# GLUD1 – Glutamate dehydrogenase 1, mitochondrial in Homo sapiens (entries 1 to 256 of 1027)

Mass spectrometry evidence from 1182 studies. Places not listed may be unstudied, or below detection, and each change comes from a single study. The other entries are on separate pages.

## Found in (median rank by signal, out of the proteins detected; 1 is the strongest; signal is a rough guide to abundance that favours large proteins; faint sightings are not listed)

• primary hepatocytes; no. 14 of 4900 (3 studies, 10 to 22)
• hepatocytes; no. 16 of 3500 (7 studies, 4 to 28)
• liver; no. 21 of 4700 (21 studies, middle half 11 to 32)
• induced hepatocytes; no. 25 of 5900 (1 study)
• hepatocyte spheroids; no. 22 of 3200 (3 studies, 11 to 45)
• HepG2 cells; no. 36 of 6400 (18 studies, middle half 26 to 60)
• differentiated neural progenitor cells; no. 35 of 5900 (1 study)
• hepatocyte-like cells; no. 31 of 3300 (1 study)
• liver spheroids; no. 34 of 3700 (2 studies, 19 to 48)
• substantia nigra; no. 46 of 4800 (3 studies, 26 to 63)
• kidney tubulointerstitium; no. 56 of 6800 (1 study)
• liver microtissues; no. 25 of 1300 (1 study)
• entorhinal cortex; no. 48 of 4800 (1 study)
• CA1 region of hippocampus; no. 51 of 5300 (1 study)
• Caco-2 cells; no. 60 of 6800 (3 studies, 60 to 120)
• LGG275 astrocytoma cells; no. 53 of 5300 (1 study)
• hepatic progenitor cells; no. 43 of 3400 (1 study)
• premotor cortex; no. 46 of 3700 (1 study)
• medulla oblongata; no. 42 of 2900 (1 study)
• kidney; no. 44 of 3100 (8 studies, middle half 31 to 55)
• hippocampus; no. 52 of 4100 (4 studies, 49 to 77)
• middle temporal gyrus; no. 50 of 3200 (1 study)
• dorsolateral prefrontal cortex; no. 47 of 2800 (1 study)
• tubulointerstitium; no. 34 of 1300 (1 study)
• kidney tubules; no. 69 of 5000 (1 study)
• kidney cortex; no. 56 of 3100 (3 studies, 45 to 400)
• high-grade glioma; no. 70 of 4600 (1 study)
• sensorimotor cortex; no. 60 of 3200 (1 study)
• differentiated neurons; no. 61 of 3200 (1 study)
• proximal tubular epithelial cells; no. 86 of 6400 (1 study)
• perirhinal cortex; no. 76 of 4900 (1 study)
• brain; no. 73 of 4500 (4 studies, 38 to 270)
• temporal artery; no. 71 of 4200 (1 study)
• CD4+CCR6+ T cells; no. 81 of 5000 (1 study)
• VL-17A cells; no. 90 of 6100 (1 study)
• Huh-7 Lunet cells; no. 62 of 2700 (1 study)
• pancreatic neuroendocrine neoplasm; no. 100 of 7000 (1 study)
• prefrontal cortex; no. 49 of 1600 (3 studies, 32 to 78)
• bladder cancer cell lines; no. 85 of 4900 (1 study)
• acute myeloid leukemia cells; no. 80 of 4300 (1 study)
• metastatic pancreatic ductal adenocarcinoma tumor; no. 110 of 7000 (1 study)
• cerebral cortex; no. 90 of 4700 (4 studies, 49 to 160)
• skin mast cells; no. 73 of 2900 (1 study)
• temporal cortex; no. 99 of 5300 (1 study)
• olfactory bulb; no. 79 of 3300 (1 study)
• peripheral blood leukemia cells; no. 100 of 5500 (1 study)
• Caco-2 cells (Homo sapiens with Severe acute respiratory syndrome coronavirus 2); no. 100 of 5200 (3 studies, 78 to 160)
• adipose tissue mast cells; no. 77 of 3000 (1 study)
• frontal cortex; no. 90 of 3900 (4 studies, 23 to 130)
• THP-1 macrophages (Homo sapiens with Vaccinia virus); no. 120 of 7200 (1 study)
• PEO1 cells; no. 120 of 6300 (1 study)
• DKFZ-BT66 cells; no. 120 of 5700 (1 study)
• iPSC-derived microglia; no. 130 of 6500 (3 studies, 69 to 200)
• temporal lobe; no. 99 of 3800 (1 study)
• astrocytes (Homo sapiens with Human immunodeficiency virus 1 with Severe acute respiratory syndrome coronavirus 2); no. 130 of 5600 (1 study)
• 1411H cells; no. 80 of 2100 (1 study)
• ReN-derived astrocytes; no. 85 of 2300 (1 study)
• HaCaT cells (Homo sapiens with Human alphaherpesvirus 1); no. 140 of 5800 (1 study)
• HepaRG cells; no. 87 of 2200 (3 studies, 71 to 170)
• peripheral blood mononuclear cells; no. 110 of 3700 (2 studies, 87 to 140)
• motor cortex; no. 100 of 3000 (1 study)
• pericytes; no. 150 of 6500 (1 study)
• astrocytes (Homo sapiens with Severe acute respiratory syndrome coronavirus 2); no. 140 of 5600 (1 study)
• glioblastoma tumor; no. 110 of 3100 (1 study)
• valve interstitial cells; no. 170 of 7600 (1 study)
• pancreatic ductal adenocarcinoma xenograft (Homo sapiens with Mus musculus); no. 100 of 2800 (1 study)
• Capan-2 cells; no. 140 of 4900 (1 study)
• ME-1 cells; no. 160 of 5800 (1 study)
• HaCaT cells; no. 160 of 5800 (5 studies, 90 to 480)
• hepatic stellate cells; no. 170 of 6400 (1 study)
• occipital artery; no. 140 of 4200 (1 study)
• iPSC-derived macrophages; no. 160 of 5300 (3 studies, 70 to 310)
• iPSC-derived cardioids; no. 150 of 4600 (1 study)
• Hs 578T cells; no. 170 of 5800 (1 study)
• occipital cortex; no. 140 of 3800 (1 study)
• honeycomb cyst airway; no. 130 of 3500 (1 study)
• parietal cortex; no. 140 of 3700 (1 study)
• cerebellar cortex; no. 89 of 1500 (1 study)
• liver sinusoidal endothelial cells; no. 190 of 6800 (1 study)
• pancreatic tumor epithelium; no. 130 of 3200 (1 study)
• craniopharyngioma; no. 140 of 3600 (1 study)
• EA.hy926 cells; no. 210 of 7900 (2 studies, 150 to 270)
• PSN1 cells; no. 220 of 8900 (1 study)
• B cells; no. 130 of 2900 (3 studies, 120 to 620)
• CD34+ hematopoietic stem/progenitor cells; no. 200 of 7000 (1 study)
• cerebellum; no. 150 of 3700 (5 studies, 93 to 220)
• NCI-H292 cells; no. 110 of 2000 (1 study)
• myospheres; no. 130 of 2500 (1 study)
• Kasumi-1 cells; no. 170 of 4500 (3 studies, 80 to 270)
• GSC456 glioblastoma stem cells; no. 220 of 7000 (1 study)
• tumor; no. 210 of 6200 (1 study)
• cervical squamous cell carcinoma cells; no. 210 of 6300 (1 study)
• N/TERT-1 keratinocytes; no. 220 of 6900 (1 study)
• synovial fibroblasts; no. 200 of 6000 (1 study)
• Purkinje cells; no. 150 of 3400 (1 study)
• iPSC-derived astrocytes; no. 220 of 6800 (4 studies, 71 to 700)
• cortical organoids; no. 190 of 4900 (4 studies, 99 to 360)
• pleura; no. 200 of 5500 (1 study)
• right atrium; no. 200 of 5200 (1 study)
• ovarian carcinoma; no. 180 of 4400 (1 study)
• SF188 cells; no. 140 of 2800 (1 study)
• 3D bone model; no. 160 of 3300 (1 study)
• endometrium; no. 170 of 4000 (1 study)
• pericytes (Homo sapiens with Severe acute respiratory syndrome coronavirus 2); no. 220 of 6500 (1 study)
• white matter; no. 120 of 2000 (6 studies, 40 to 160)
• mesangial cells; no. 230 of 6800 (1 study)
• pericytes (Homo sapiens with Human immunodeficiency virus 1 with Severe acute respiratory syndrome coronavirus 2); no. 230 of 6500 (1 study)
• naive B cells; no. 120 of 1800 (1 study)
• iPSC-derived astrocytes (Homo sapiens with JC polyomavirus); no. 250 of 7600 (1 study)
• cultured adipocytes; no. 220 of 6000 (1 study)
• retinal pigment epithelium; no. 240 of 7100 (1 study)
• pancreatic islets; no. 220 of 5800 (2 studies, 90 to 350)
• ABC-1 cells; no. 170 of 3300 (1 study)
• intermediate monocytes; no. 190 of 4100 (1 study)
• gastric cancer cell lines; no. 250 of 7500 (1 study)
• urothelial tumor cells; no. 180 of 3700 (1 study)
• chronic lymphocytic leukemia cells; no. 190 of 4000 (2 studies, 170 to 210)
• kidney tubular epithelial cells; no. 290 of 9200 (1 study)
• KYSE-270 cells; no. 280 of 8300 (1 study)
• HFFF-TERT fibroblasts (Homo sapiens with Human betaherpesvirus 5); no. 260 of 7000 (2 studies, 180 to 330)
• UPMM2 cells; no. 170 of 3000 (1 study)
• tumor pericytes; no. 230 of 5600 (1 study)
• RPTEC/TERT1 cells; no. 190 of 4000 (1 study)
• pancreas; no. 180 of 3600 (6 studies, 160 to 500)
• adipocytes; no. 190 of 3700 (2 studies, 120 to 260)
• internal thoracic artery endothelial cells; no. 170 of 3000 (1 study)
• adrenal gland; no. 250 of 6300 (3 studies, 200 to 290)
• fibroblasts (Homo sapiens with Human betaherpesvirus 5); no. 260 of 6900 (1 study)
• HFFF2 cells; no. 260 of 6700 (1 study)
• HBLAK cells; no. 160 of 2400 (1 study)
• LNCaP cells; no. 240 of 6000 (7 studies, 110 to 910)
• HFFF2 cells (Homo sapiens with Human betaherpesvirus 5); no. 260 of 6800 (1 study)
• low-grade serous ovarian carcinoma cell lines; no. 240 of 5500 (1 study)
• brain capillary; no. 64 of 390 (1 study)
• Flp-In T-REx 293 cells; no. 300 of 8300 (1 study)
• NB4 cells; no. 250 of 6000 (1 study)
• SW480 and SW620 cells; no. 200 of 3700 (1 study)
• monocyte-derived mature dendritic cells; no. 200 of 3900 (1 study)
• SUIT-2.028 cells; no. 140 of 1700 (1 study)
• lung microvascular endothelial cells; no. 220 of 4600 (1 study)
• MCF10A cells; no. 250 of 6000 (8 studies, middle half 150 to 460)
• lymphoma cell lines; no. 310 of 9100 (1 study)
• iPSC-derived retinal pigment epithelium; no. 290 of 7600 (1 study)
• breast tumor; no. 220 of 4400 (6 studies, 35 to 900)
• neuroblastoma cells; no. 94 of 800 (1 study)
• mammary epithelial and breast cancer cell lines; no. 220 of 4300 (1 study)
• left ventricle; no. 240 of 5300 (4 studies, 200 to 380)
• ML-2 cells; no. 260 of 5800 (1 study)
• monocyte-derived mature dendritic cells (Homo sapiens with Human alphaherpesvirus 2); no. 210 of 3900 (1 study)
• retina; no. 220 of 4100 (2 studies, 200 to 230)
• CD4+ CAR-T cells; no. 240 of 5100 (1 study)
• 786-O cells; no. 80 of 550 (3 studies, 69 to 210)
• renal proximal tubular epithelial cells; no. 300 of 7500 (1 study)
• VM-Cub-1 cells; no. 170 of 2400 (1 study)
• transplanted colon organoids; no. 240 of 4700 (1 study)
• renal proximal tubular epithelial cells (Homo sapiens with BK polyomavirus); no. 300 of 7500 (1 study)
• monocyte-derived mature dendritic cells (Homo sapiens with Human alphaherpesvirus 1); no. 220 of 3900 (1 study)
• colon; no. 230 of 4300 (7 studies, 130 to 900)
• mature monocyte-derived dendritic cells; no. 210 of 3800 (1 study)
• Huh7 cells (Homo sapiens with Severe acute respiratory syndrome coronavirus 2); no. 300 of 7600 (1 study)
• placental villi (Homo sapiens with Zika virus); no. 200 of 3200 (1 study)
• cultured breast cell line; no. 290 of 6900 (1 study)
• microglia; no. 300 of 7200 (1 study)
• monocyte-derived macrophages; no. 230 of 4300 (7 studies, 79 to 360)
• CHLA-266 cells; no. 190 of 2700 (1 study)
• A549 cells (Homo sapiens with Human adenovirus C serotype 5); no. 270 of 5600 (1 study)
• HCCLM3 cells; no. 270 of 5800 (1 study)
• NCM460 cells; no. 130 of 1300 (1 study)
• HFFF-TERT fibroblasts; no. 300 of 6900 (2 studies, 270 to 330)
• HFFF-TERT fibroblasts (Homo sapiens with Vaccinia virus); no. 300 of 6900 (2 studies, 270 to 330)
• 451Lu cells; no. 230 of 4000 (1 study)
• MD55A3 cells; no. 320 of 7700 (1 study)
• adrenal medulla; no. 180 of 2400 (1 study)
• OVCAR-3 cells; no. 350 of 8700 (2 studies, 180 to 510)
• PLB-985 cells; no. 290 of 5900 (1 study)
• Huh7 cells (Homo sapiens with SARS coronavirus); no. 300 of 6500 (1 study)
• aortic smooth muscle cells; no. 270 of 5300 (1 study)
• iPSC-derived neuronal cells; no. 330 of 7600 (1 study)
• epidermal keratinocytes; no. 220 of 3400 (2 studies, 200 to 240)
• cholangiocytes; no. 330 of 7500 (1 study)
• iPSC-derived cardiac cells; no. 310 of 6800 (1 study)
• SW620 cells; no. 310 of 6500 (5 studies, 210 to 560)
• NALM-6 cells; no. 340 of 8100 (1 study)
• 22Rv1 cells; no. 270 of 4900 (7 studies, 170 to 1100)
• sonicate fluid; no. 200 of 2700 (1 study)
• T-ALL cells; no. 330 of 7500 (1 study)
• placental villi; no. 220 of 3200 (1 study)
• small airway; no. 200 of 2600 (1 study)
• pancreatic cancer cells; no. 310 of 6300 (3 studies, 120 to 340)
• endothelial cells; no. 200 of 2700 (2 studies, 94 to 310)
• leukemic stem/progenitor cells; no. 340 of 7800 (1 study)
• UPMM3 cells; no. 220 of 3200 (1 study)
• mature monocyte-derived dendritic cells (Homo sapiens with human herpesvirus 2); no. 240 of 3800 (1 study)
• OV231 cells; no. 340 of 7200 (1 study)
• SW1710 cells; no. 200 of 2500 (1 study)
• OKF6/TERT1 cells; no. 260 of 4100 (1 study)
• NCI-H1975 cells; no. 360 of 7900 (1 study)
• HFFF-TERT fibroblasts (Homo sapiens with human cytomegalovirus); no. 300 of 5800 (1 study)
• tumor-associated macrophages; no. 270 of 4700 (2 studies, 240 to 310)
• mobilized peripheral blood CD34+ cells; no. 360 of 8300 (1 study)
• lung adenocarcinoma cells; no. 300 of 5600 (3 studies, 170 to 1200)
• A549 cells (Homo sapiens with Influenza A virus); no. 370 of 8600 (3 studies, 200 to 390)
• medulloblastoma tumor; no. 370 of 8300 (1 study)
• monocytes; no. 220 of 3000 (3 studies, 210 to 250)
• Tig120 fibroblasts; no. 240 of 3500 (1 study)
• THP-1 cells (Homo sapiens with Semliki Forest virus); no. 290 of 4900 (1 study)
• EOL-1 cells; no. 310 of 5900 (1 study)
• AML cells; no. 310 of 5700 (3 studies, 150 to 370)
• Huh1 cells; no. 320 of 5900 (2 studies, 250 to 380)
• MV4-11 cells; no. 340 of 6700 (5 studies, 270 to 450)
• fibroblasts (Homo sapiens with human cytomegalovirus); no. 340 of 6600 (1 study)
• EBC-1 cells; no. 350 of 7100 (1 study)
• MDA-MB-435 cells; no. 190 of 2000 (1 study)
• HK-2 cells; no. 280 of 4600 (2 studies, 260 to 310)
• neuroepithelial stem cells; no. 240 of 3200 (1 study)
• SU.86.86 cells; no. 370 of 7900 (1 study)
• urothelial tumoroids; no. 260 of 3800 (1 study)
• 92-1 cells; no. 230 of 2900 (1 study)
• CD8+ T cells; no. 200 of 2100 (3 studies, 120 to 260)
• midbrain organoids; no. 340 of 6300 (1 study)
• ovarian clear cell carcinoma cells; no. 340 of 6100 (1 study)
• olfactory neuroepithelial cells; no. 230 of 2900 (1 study)
• UM-UC-3 cells; no. 280 of 4100 (2 studies, 250 to 300)
• CHME3 cells; no. 260 of 3800 (1 study)
• left atrial appendage; no. 200 of 2200 (1 study)
• brainstem organoids; no. 240 of 3000 (1 study)
• mature monocyte-derived dendritic cells (Homo sapiens with human herpesvirus 1); no. 260 of 3800 (1 study)
• intestinal organoid monolayers (Homo sapiens with microbial community); no. 340 of 6300 (1 study)
• A549-hACE2 cells; no. 360 of 6700 (1 study)
• RD cells (Homo sapiens with Enterovirus A71); no. 220 of 2600 (1 study)
• DKFZ-BT40 cells; no. 330 of 5600 (1 study)
• organotypic epidermis; no. 360 of 6700 (1 study)
• fibroblastic foci; no. 230 of 2700 (1 study)
• skeletal muscle myotubes; no. 250 of 3300 (1 study)
• A431 cells; no. 390 of 8000 (2 studies, 280 to 500)
• colon goblet cells; no. 360 of 6800 (1 study)
• interventricular septum; no. 320 of 5400 (1 study)
• Huh7 cells; no. 370 of 7200 (11 studies, middle half 240 to 540)
• Mono-Mac-6 cells; no. 340 of 6000 (1 study)
• RKO cells; no. 360 of 6500 (6 studies, 320 to 1300)
• hTERT-BJ-5ta fibroblasts; no. 220 of 2300 (1 study)
• KM12C cells; no. 370 of 6800 (1 study)
• HFF cells infected with parasites (Toxoplasma gondii with Homo sapiens); no. 290 of 4000 (1 study)
• coronary artery endothelial cells; no. 310 of 4700 (3 studies, 190 to 540)
• OECM-1 cells; no. 370 of 6700 (1 study)
• LNCaP-abl cells; no. 200 of 1900 (1 study)
• Panc-1 cells; no. 370 of 6600 (5 studies, 58 to 420)
• hCMEC/D3 cells; no. 340 of 5500 (2 studies, 320 to 360)
• prostate cancer cells; no. 390 of 7100 (3 studies, 150 to 640)
• MDA-MB-231 cells; no. 320 of 4900 (26 studies, middle half 280 to 500)
• bone marrow mesenchymal stromal cells; no. 320 of 4800 (2 studies, 190 to 450)
• pheochromocytoma cells; no. 280 of 3600 (1 study)
• ovarian tumor; no. 400 of 7300 (3 studies, 250 to 670)
• pelvis; no. 340 of 5400 (1 study)
• exocrine pancreas; no. 360 of 5800 (2 studies, 350 to 370)
• MIA PaCa-2 cells; no. 340 of 5200 (8 studies, middle half 280 to 370)